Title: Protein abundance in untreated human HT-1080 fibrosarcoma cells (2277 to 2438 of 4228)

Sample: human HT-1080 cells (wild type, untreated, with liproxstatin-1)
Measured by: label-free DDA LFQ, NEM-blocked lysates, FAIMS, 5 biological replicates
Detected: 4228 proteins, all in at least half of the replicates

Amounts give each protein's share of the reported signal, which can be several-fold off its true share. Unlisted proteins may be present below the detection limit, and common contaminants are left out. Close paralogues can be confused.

{"rank": 2277, "gene": "MTMR6", "description": "Phosphatidylinositol-3,5-bisphosphate 3-phosphatase MTMR6", "share (ppm)": 33, "found_in": "5/5"}
{"rank": 2278, "gene": "NEDD1", "description": "Protein NEDD1", "share (ppm)": 33, "found_in": "5/5"}
{"rank": 2279, "gene": "JMJD6", "description": "Bifunctional arginine demethylase and lysyl-hydroxylase JMJD6", "share (ppm)": 33, "found_in": "5/5"}
{"rank": 2280, "gene": "PGM1", "description": "Phosphoglucomutase-1", "share (ppm)": 33, "found_in": "5/5"}
{"rank": 2281, "gene": "VPS4A", "description": "Vacuolar protein sorting-associated protein 4A", "share (ppm)": 33, "found_in": "5/5"}
{"rank": 2282, "gene": "DNAJC11", "description": "DnaJ homolog subfamily C member 11", "share (ppm)": 33, "found_in": "5/5"}
{"rank": 2283, "gene": "TTC1", "description": "Tetratricopeptide repeat protein 1", "share (ppm)": 33, "found_in": "5/5"}
{"rank": 2284, "gene": "PHLDA1", "description": "Pleckstrin homology-like domain family A member 1", "share (ppm)": 33, "found_in": "5/5"}
{"rank": 2285, "gene": "MRPL24", "description": "Large ribosomal subunit protein uL24m", "share (ppm)": 33, "found_in": "5/5"}
{"rank": 2286, "gene": "CTCF", "description": "Transcriptional repressor CTCF", "share (ppm)": 32, "found_in": "4/5"}
{"rank": 2287, "gene": "POLR1A", "description": "DNA-directed RNA polymerase I subunit RPA1", "share (ppm)": 32, "found_in": "5/5"}
{"rank": 2288, "gene": "SPOUT1", "description": "28S rRNA (uridine-N(3))-methyltransferase", "share (ppm)": 32, "found_in": "5/5"}
{"rank": 2289, "gene": "TNKS1BP1", "description": "182 kDa tankyrase-1-binding protein", "share (ppm)": 32, "found_in": "5/5"}
{"rank": 2290, "gene": "GATAD2B", "description": "Transcriptional repressor p66-beta", "share (ppm)": 32, "found_in": "5/5"}
{"rank": 2291, "gene": "HINT2", "description": "Adenosine 5'-monophosphoramidase HINT2", "share (ppm)": 32, "found_in": "5/5"}
{"rank": 2292, "gene": "MRPL27", "description": "Large ribosomal subunit protein bL27m", "share (ppm)": 32, "found_in": "5/5"}
{"rank": 2293, "gene": "WDR6", "description": "tRNA (34-2'-O)-methyltransferase regulator WDR6", "share (ppm)": 32, "found_in": "5/5"}
{"rank": 2294, "gene": "NUP133", "description": "Nuclear pore complex protein Nup133", "share (ppm)": 32, "found_in": "5/5"}
{"rank": 2295, "gene": "STAMBP", "description": "STAM-binding protein", "share (ppm)": 32, "found_in": "5/5"}
{"rank": 2296, "gene": "MFF", "description": "Mitochondrial fission factor", "share (ppm)": 32, "found_in": "5/5"}
{"rank": 2297, "gene": "CCDC86", "description": "Coiled-coil domain-containing protein 86", "share (ppm)": 32, "found_in": "5/5"}
{"rank": 2298, "gene": "UBE2O", "description": "(E3-independent) E2 ubiquitin-conjugating enzyme", "share (ppm)": 32, "found_in": "5/5"}
{"rank": 2299, "gene": "UQCRQ", "description": "Cytochrome b-c1 complex subunit 8", "share (ppm)": 32, "found_in": "5/5"}
{"rank": 2300, "gene": "ARMT1", "description": "Damage-control phosphatase ARMT1", "share (ppm)": 32, "found_in": "5/5"}
{"rank": 2301, "gene": "PPWD1", "description": "Peptidylprolyl isomerase domain and WD repeat-containing protein 1", "share (ppm)": 32, "found_in": "5/5"}
{"rank": 2302, "gene": "SMARCA2", "description": "SWI/SNF-related matrix-associated actin-dependent regulator of chromatin subfamily A member 2", "share (ppm)": 32, "found_in": "5/5"}
{"rank": 2303, "gene": "RNF40", "description": "E3 ubiquitin-protein ligase BRE1B", "share (ppm)": 32, "found_in": "5/5"}
{"rank": 2304, "gene": "NCBP3", "description": "Nuclear cap-binding protein subunit 3", "share (ppm)": 32, "found_in": "3/5"}
{"rank": 2305, "gene": "SYAP1", "description": "Synapse-associated protein 1", "share (ppm)": 32, "found_in": "5/5"}
{"rank": 2306, "gene": "THOC1", "description": "THO complex subunit 1", "share (ppm)": 32, "found_in": "5/5"}
{"rank": 2307, "gene": "TXLNA", "description": "Alpha-taxilin", "share (ppm)": 32, "found_in": "5/5"}
{"rank": 2308, "gene": "PTRH2", "description": "Peptidyl-tRNA hydrolase 2, mitochondrial", "share (ppm)": 32, "found_in": "5/5"}
{"rank": 2309, "gene": "LRWD1", "description": "Leucine-rich repeat and WD repeat-containing protein 1", "share (ppm)": 32, "found_in": "5/5"}
{"rank": 2310, "gene": "CLPB", "description": "Mitochondrial disaggregase", "share (ppm)": 32, "found_in": "5/5"}
{"rank": 2311, "gene": "ISOC1", "description": "Isochorismatase domain-containing protein 1", "share (ppm)": 32, "found_in": "5/5"}
{"rank": 2312, "gene": "PRPF38B", "description": "Pre-mRNA-splicing factor 38B", "share (ppm)": 32, "found_in": "5/5"}
{"rank": 2313, "gene": "GSTM1", "description": "Glutathione S-transferase Mu 1", "share (ppm)": 32, "found_in": "5/5"}
{"rank": 2314, "gene": "NFKB2", "description": "Nuclear factor NF-kappa-B p100 subunit", "share (ppm)": 32, "found_in": "5/5"}
{"rank": 2315, "gene": "UBE3C", "description": "Ubiquitin-protein ligase E3C", "share (ppm)": 32, "found_in": "5/5"}
{"rank": 2316, "gene": "ARRB1", "description": "Beta-arrestin-1", "share (ppm)": 32, "found_in": "5/5"}
{"rank": 2317, "gene": "VIRMA", "description": "Protein virilizer homolog", "share (ppm)": 32, "found_in": "5/5"}
{"rank": 2318, "gene": "RPAP3", "description": "RNA polymerase II-associated protein 3", "share (ppm)": 32, "found_in": "5/5"}
{"rank": 2319, "gene": "MORF4L2", "description": "Mortality factor 4-like protein 2", "share (ppm)": 31, "found_in": "5/5"}
{"rank": 2320, "gene": "BCAT2", "description": "Branched-chain-amino-acid aminotransferase, mitochondrial", "share (ppm)": 31, "found_in": "5/5"}
{"rank": 2321, "gene": "FKBP9", "description": "Peptidyl-prolyl cis-trans isomerase FKBP9", "share (ppm)": 31, "found_in": "5/5"}
{"rank": 2322, "gene": "MRPL32", "description": "Large ribosomal subunit protein bL32m", "share (ppm)": 31, "found_in": "5/5"}
{"rank": 2323, "gene": "TRAPPC3", "description": "Trafficking protein particle complex subunit 3", "share (ppm)": 31, "found_in": "5/5"}
{"rank": 2324, "gene": "TBCE", "description": "Tubulin-specific chaperone E", "share (ppm)": 31, "found_in": "5/5"}
{"rank": 2325, "gene": "PRSS23", "description": "Serine protease 23", "share (ppm)": 31, "found_in": "5/5"}
{"rank": 2326, "gene": "NOPCHAP1", "description": "NOP protein chaperone 1", "share (ppm)": 31, "found_in": "5/5"}
{"rank": 2327, "gene": "LAMC1", "description": "Laminin subunit gamma-1", "share (ppm)": 31, "found_in": "5/5"}
{"rank": 2328, "gene": "GPKOW", "description": "G-patch domain and KOW motifs-containing protein", "share (ppm)": 31, "found_in": "5/5"}
{"rank": 2329, "gene": "WDR4", "description": "tRNA (guanine-N(7)-)-methyltransferase non-catalytic subunit WDR4", "share (ppm)": 31, "found_in": "5/5"}
{"rank": 2330, "gene": "MED15", "description": "Mediator of RNA polymerase II transcription subunit 15", "share (ppm)": 31, "found_in": "3/5"}
{"rank": 2331, "gene": "DNAJC13", "description": "DnaJ homolog subfamily C member 13", "share (ppm)": 31, "found_in": "5/5"}
{"rank": 2332, "gene": "ARFIP1", "description": "Arfaptin-1", "share (ppm)": 31, "found_in": "5/5"}
{"rank": 2333, "gene": "SF3B6", "description": "Splicing factor 3B subunit 6", "share (ppm)": 31, "found_in": "5/5"}
{"rank": 2334, "gene": "RWDD4", "description": "RWD domain-containing protein 4", "share (ppm)": 31, "found_in": "5/5"}
{"rank": 2335, "gene": "UBASH3B", "description": "Ubiquitin-associated and SH3 domain-containing protein B", "share (ppm)": 31, "found_in": "5/5"}
{"rank": 2336, "gene": "TMEM30A/TMEM30B", "description": "Cell cycle control protein 50A", "share (ppm)": 31, "found_in": "3/5"}
{"rank": 2337, "gene": "IDE", "description": "Insulin-degrading enzyme", "share (ppm)": 31, "found_in": "5/5"}
{"rank": 2338, "gene": "TEAD1", "description": "Transcriptional enhancer factor TEF-1", "share (ppm)": 31, "found_in": "5/5"}
{"rank": 2339, "gene": "EPS15L1", "description": "Epidermal growth factor receptor substrate 15-like 1", "share (ppm)": 31, "found_in": "5/5"}
{"rank": 2340, "gene": "PPP1R7", "description": "Protein phosphatase 1 regulatory subunit 7", "share (ppm)": 31, "found_in": "5/5"}
{"rank": 2341, "gene": "FADS1", "description": "Acyl-CoA (8-3)-desaturase", "share (ppm)": 31, "found_in": "5/5"}
{"rank": 2342, "gene": "PSME3IP1", "description": "PSME3-interacting protein", "share (ppm)": 31, "found_in": "5/5"}
{"rank": 2343, "gene": "LIPA", "description": "Lysosomal acid lipase/cholesteryl ester hydrolase", "share (ppm)": 31, "found_in": "5/5"}
{"rank": 2344, "gene": "HECTD1", "description": "E3 ubiquitin-protein ligase HECTD1", "share (ppm)": 31, "found_in": "5/5"}
{"rank": 2345, "gene": "NOL9", "description": "Polynucleotide 5'-hydroxyl-kinase NOL9", "share (ppm)": 31, "found_in": "5/5"}
{"rank": 2346, "gene": "NOM1", "description": "Nucleolar MIF4G domain-containing protein 1", "share (ppm)": 31, "found_in": "5/5"}
{"rank": 2347, "gene": "CUL4A", "description": "Cullin-4A", "share (ppm)": 31, "found_in": "5/5"}
{"rank": 2348, "gene": "METTL13", "description": "eEF1A lysine and N-terminal methyltransferase", "share (ppm)": 31, "found_in": "5/5"}
{"rank": 2349, "gene": "KIF23", "description": "Kinesin-like protein KIF23", "share (ppm)": 31, "found_in": "5/5"}
{"rank": 2350, "gene": "PRKAA1", "description": "5'-AMP-activated protein kinase catalytic subunit alpha-1", "share (ppm)": 31, "found_in": "5/5"}
{"rank": 2351, "gene": "GPATCH4", "description": "G patch domain-containing protein 4", "share (ppm)": 31, "found_in": "5/5"}
{"rank": 2352, "gene": "DDX10", "description": "Probable ATP-dependent RNA helicase DDX10", "share (ppm)": 31, "found_in": "5/5"}
{"rank": 2353, "gene": "CDK5", "description": "Cyclin-dependent kinase 5", "share (ppm)": 31, "found_in": "5/5"}
{"rank": 2354, "gene": "CDK5RAP3", "description": "CDK5 regulatory subunit-associated protein 3", "share (ppm)": 31, "found_in": "5/5"}
{"rank": 2355, "gene": "FRG1", "description": "Protein FRG1", "share (ppm)": 31, "found_in": "5/5"}
{"rank": 2356, "gene": "RAB11FIP5", "description": "Rab11 family-interacting protein 5", "share (ppm)": 31, "found_in": "5/5"}
{"rank": 2357, "gene": "ARK2N", "description": "Protein ARK2N", "share (ppm)": 31, "found_in": "4/5"}
{"rank": 2358, "gene": "ALG13", "description": "UDP-N-acetylglucosamine transferase subunit ALG13", "share (ppm)": 30, "found_in": "3/5"}
{"rank": 2359, "gene": "BIN1", "description": "Myc box-dependent-interacting protein 1", "share (ppm)": 30, "found_in": "5/5"}
{"rank": 2360, "gene": "MAD2L1", "description": "Mitotic spindle assembly checkpoint protein MAD2A", "share (ppm)": 30, "found_in": "5/5"}
{"rank": 2361, "gene": "MRPS24", "description": "Small ribosomal subunit protein uS3m", "share (ppm)": 30, "found_in": "5/5"}
{"rank": 2362, "gene": "MRPL4", "description": "Large ribosomal subunit protein uL4m", "share (ppm)": 30, "found_in": "5/5"}
{"rank": 2363, "gene": "COL6A3", "description": "Collagen alpha-3(VI) chain", "share (ppm)": 30, "found_in": "5/5"}
{"rank": 2364, "gene": "CBL", "description": "E3 ubiquitin-protein ligase CBL", "share (ppm)": 30, "found_in": "5/5"}
{"rank": 2365, "gene": "MPRIP", "description": "Myosin phosphatase Rho-interacting protein", "share (ppm)": 30, "found_in": "5/5"}
{"rank": 2366, "gene": "CUL3", "description": "Cullin-3", "share (ppm)": 30, "found_in": "5/5"}
{"rank": 2367, "gene": "CDK7", "description": "Cyclin-dependent kinase 7", "share (ppm)": 30, "found_in": "5/5"}
{"rank": 2368, "gene": "IMP4", "description": "U3 small nucleolar ribonucleoprotein protein IMP4", "share (ppm)": 30, "found_in": "5/5"}
{"rank": 2369, "gene": "NEMF", "description": "Ribosome quality control complex subunit NEMF", "share (ppm)": 30, "found_in": "5/5"}
{"rank": 2370, "gene": "PAPOLA", "description": "Poly(A) polymerase alpha", "share (ppm)": 30, "found_in": "5/5"}
{"rank": 2371, "gene": "MCU", "description": "Calcium uniporter protein, mitochondrial", "share (ppm)": 30, "found_in": "5/5"}
{"rank": 2372, "gene": "EPS8", "description": "Epidermal growth factor receptor kinase substrate 8", "share (ppm)": 30, "found_in": "5/5"}
{"rank": 2373, "gene": "BUB1B", "description": "Mitotic checkpoint serine/threonine-protein kinase BUB1 beta", "share (ppm)": 30, "found_in": "5/5"}
{"rank": 2374, "gene": "CLPTM1L", "description": "Lipid scramblase CLPTM1L", "share (ppm)": 30, "found_in": "5/5"}
{"rank": 2375, "gene": "PTBP3", "description": "Polypyrimidine tract-binding protein 3", "share (ppm)": 30, "found_in": "5/5"}
{"rank": 2376, "gene": "QSOX1", "description": "Sulfhydryl oxidase 1", "share (ppm)": 30, "found_in": "3/5"}
{"rank": 2377, "gene": "PPP3R1", "description": "Calcineurin subunit B type 1", "share (ppm)": 30, "found_in": "5/5"}
{"rank": 2378, "gene": "SNAP23", "description": "Synaptosomal-associated protein 23", "share (ppm)": 30, "found_in": "5/5"}
{"rank": 2379, "gene": "FNDC3B", "description": "Fibronectin type III domain-containing protein 3B", "share (ppm)": 30, "found_in": "5/5"}
{"rank": 2380, "gene": "PALLD", "description": "Palladin", "share (ppm)": 30, "found_in": "5/5"}
{"rank": 2381, "gene": "DCXR", "description": "L-xylulose reductase", "share (ppm)": 30, "found_in": "5/5"}
{"rank": 2382, "gene": "ISCU", "description": "Iron-sulfur cluster assembly enzyme ISCU", "share (ppm)": 30, "found_in": "5/5"}
{"rank": 2383, "gene": "ANKRD28", "description": "Serine/threonine-protein phosphatase 6 regulatory ankyrin repeat subunit A", "share (ppm)": 30, "found_in": "5/5"}
{"rank": 2384, "gene": "FTSJ1", "description": "tRNA (cytidine(32)/guanosine(34)-2'-O)-methyltransferase", "share (ppm)": 30, "found_in": "5/5"}
{"rank": 2385, "gene": "HMG20A", "description": "High mobility group protein 20A", "share (ppm)": 30, "found_in": "5/5"}
{"rank": 2386, "gene": "SKIC2", "description": "Superkiller complex protein 2", "share (ppm)": 30, "found_in": "5/5"}
{"rank": 2387, "gene": "PPP4R1", "description": "Serine/threonine-protein phosphatase 4 regulatory subunit 1", "share (ppm)": 30, "found_in": "5/5"}
{"rank": 2388, "gene": "TENT4B", "description": "Terminal nucleotidyltransferase 4B", "share (ppm)": 30, "found_in": "4/5"}
{"rank": 2389, "gene": "SERPINE2", "description": "Glia-derived nexin", "share (ppm)": 30, "found_in": "5/5"}
{"rank": 2390, "gene": "MPI", "description": "Mannose-6-phosphate isomerase", "share (ppm)": 30, "found_in": "5/5"}
{"rank": 2391, "gene": "PFKFB3", "description": "6-phosphofructo-2-kinase/fructose-2,6-bisphosphatase 3", "share (ppm)": 30, "found_in": "5/5"}
{"rank": 2392, "gene": "HMOX2", "description": "Heme oxygenase 2", "share (ppm)": 30, "found_in": "5/5"}
{"rank": 2393, "gene": "NTPCR", "description": "Cancer-related nucleoside-triphosphatase", "share (ppm)": 30, "found_in": "5/5"}
{"rank": 2394, "gene": "MYH16", "description": "Putative uncharacterized protein MYH16", "share (ppm)": 29, "found_in": "5/5"}
{"rank": 2395, "gene": "CC2D1B", "description": "Coiled-coil and C2 domain-containing protein 1B", "share (ppm)": 29, "found_in": "5/5"}
{"rank": 2396, "gene": "MAIP1", "description": "m-AAA protease-interacting protein 1, mitochondrial", "share (ppm)": 29, "found_in": "5/5"}
{"rank": 2397, "gene": "ARFGAP2", "description": "ADP-ribosylation factor GTPase-activating protein 2", "share (ppm)": 29, "found_in": "5/5"}
{"rank": 2398, "gene": "SUN1", "description": "SUN domain-containing protein 1", "share (ppm)": 29, "found_in": "5/5"}
{"rank": 2399, "gene": "MTX2", "description": "Metaxin-2", "share (ppm)": 29, "found_in": "5/5"}
{"rank": 2400, "gene": "SMAP1", "description": "Stromal membrane-associated protein 1", "share (ppm)": 29, "found_in": "5/5"}
{"rank": 2401, "gene": "DNAJA3", "description": "DnaJ homolog subfamily A member 3, mitochondrial", "share (ppm)": 29, "found_in": "5/5"}
{"rank": 2402, "gene": "PINX1", "description": "PIN2/TERF1-interacting telomerase inhibitor 1", "share (ppm)": 29, "found_in": "5/5"}
{"rank": 2403, "gene": "PARN", "description": "Poly(A)-specific ribonuclease PARN", "share (ppm)": 29, "found_in": "5/5"}
{"rank": 2404, "gene": "ARHGEF7", "description": "Rho guanine nucleotide exchange factor 7", "share (ppm)": 29, "found_in": "5/5"}
{"rank": 2405, "gene": "STRN", "description": "Striatin", "share (ppm)": 29, "found_in": "5/5"}
{"rank": 2406, "gene": "PCK2", "description": "Phosphoenolpyruvate carboxykinase [GTP], mitochondrial", "share (ppm)": 29, "found_in": "5/5"}
{"rank": 2407, "gene": "BUD23", "description": "18S rRNA (guanine-N(7))-methyltransferase", "share (ppm)": 29, "found_in": "4/5"}
{"rank": 2408, "gene": "GABARAP/GABARAPL1", "description": "Gamma-aminobutyric acid receptor-associated protein", "share (ppm)": 29, "found_in": "5/5"}
{"rank": 2409, "gene": "MAGEA3", "description": "Melanoma-associated antigen 3", "share (ppm)": 29, "found_in": "5/5"}
{"rank": 2410, "gene": "STXBP3", "description": "Syntaxin-binding protein 3", "share (ppm)": 29, "found_in": "5/5"}
{"rank": 2411, "gene": "RAB23", "description": "Ras-related protein Rab-23", "share (ppm)": 29, "found_in": "5/5"}
{"rank": 2412, "gene": "DOCK9", "description": "Dedicator of cytokinesis protein 9", "share (ppm)": 29, "found_in": "5/5"}
{"rank": 2413, "gene": "PMM2", "description": "Phosphomannomutase 2", "share (ppm)": 29, "found_in": "5/5"}
{"rank": 2414, "gene": "CPA4", "description": "Carboxypeptidase A4", "share (ppm)": 29, "found_in": "5/5"}
{"rank": 2415, "gene": "RCN3", "description": "Reticulocalbin-3", "share (ppm)": 29, "found_in": "5/5"}
{"rank": 2416, "gene": "MRPS35", "description": "Small ribosomal subunit protein mS35", "share (ppm)": 29, "found_in": "5/5"}
{"rank": 2417, "gene": "PYCR3", "description": "Pyrroline-5-carboxylate reductase 3", "share (ppm)": 29, "found_in": "5/5"}
{"rank": 2418, "gene": "RBBP5", "description": "Retinoblastoma-binding protein 5", "share (ppm)": 29, "found_in": "5/5"}
{"rank": 2419, "gene": "AKAP8L", "description": "A-kinase anchor protein 8-like", "share (ppm)": 29, "found_in": "5/5"}
{"rank": 2420, "gene": "RTF1", "description": "RNA polymerase-associated protein RTF1 homolog", "share (ppm)": 29, "found_in": "5/5"}
{"rank": 2421, "gene": "FLOT2", "description": "Flotillin-2", "share (ppm)": 29, "found_in": "5/5"}
{"rank": 2422, "gene": "PPP1R10", "description": "Serine/threonine-protein phosphatase 1 regulatory subunit 10", "share (ppm)": 29, "found_in": "5/5"}
{"rank": 2423, "gene": "POLR1B", "description": "DNA-directed RNA polymerase I subunit RPA2", "share (ppm)": 29, "found_in": "5/5"}
{"rank": 2424, "gene": "PUS3", "description": "tRNA pseudouridine(38/39) synthase", "share (ppm)": 29, "found_in": "5/5"}
{"rank": 2425, "gene": "PTGES2", "description": "Prostaglandin E synthase 2", "share (ppm)": 29, "found_in": "5/5"}
{"rank": 2426, "gene": "NDUFS8", "description": "NADH dehydrogenase [ubiquinone] iron-sulfur protein 8, mitochondrial", "share (ppm)": 29, "found_in": "5/5"}
{"rank": 2427, "gene": "STK26", "description": "Serine/threonine-protein kinase 26", "share (ppm)": 29, "found_in": "5/5"}
{"rank": 2428, "gene": "POLR2G", "description": "DNA-directed RNA polymerase II subunit RPB7", "share (ppm)": 29, "found_in": "5/5"}
{"rank": 2429, "gene": "GBA1", "description": "Lysosomal acid glucosylceramidase", "share (ppm)": 29, "found_in": "5/5"}
{"rank": 2430, "gene": "DTX3L", "description": "E3 ubiquitin-protein ligase DTX3L", "share (ppm)": 29, "found_in": "5/5"}
{"rank": 2431, "gene": "MRPS23", "description": "Small ribosomal subunit protein mS23", "share (ppm)": 29, "found_in": "5/5"}
{"rank": 2432, "gene": "CDKN2AIP", "description": "CDKN2A-interacting protein", "share (ppm)": 29, "found_in": "5/5"}
{"rank": 2433, "gene": "CDC40", "description": "Pre-mRNA-processing factor 17", "share (ppm)": 29, "found_in": "5/5"}
{"rank": 2434, "gene": "CAPN5", "description": "Calpain-5", "share (ppm)": 29, "found_in": "5/5"}
{"rank": 2435, "gene": "TRIO", "description": "Triple functional domain protein", "share (ppm)": 28, "found_in": "5/5"}
{"rank": 2436, "gene": "FHOD1", "description": "FH1/FH2 domain-containing protein 1", "share (ppm)": 28, "found_in": "5/5"}
{"rank": 2437, "gene": "RBMXL1", "description": "RNA binding motif protein, X-linked-like-1", "share (ppm)": 28, "found_in": "5/5"}
{"rank": 2438, "gene": "PPP6R1", "description": "Serine/threonine-protein phosphatase 6 regulatory subunit 1", "share (ppm)": 28, "found_in": "5/5"}